Equus caballus MAN2A2 – Isoform of A0A9L0T8V4, Alpha-mannosidase

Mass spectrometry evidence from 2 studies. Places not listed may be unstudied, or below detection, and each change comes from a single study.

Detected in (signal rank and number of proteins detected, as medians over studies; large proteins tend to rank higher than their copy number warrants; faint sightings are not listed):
left ventricle; #1100 of 2700 (1 study)
left atrium; #1500 of 3100 (1 study)
right atrium; #2000 of 3900 (2 studies, 1100 to 3000)
right ventricle; #3200 of 4600 (1 study)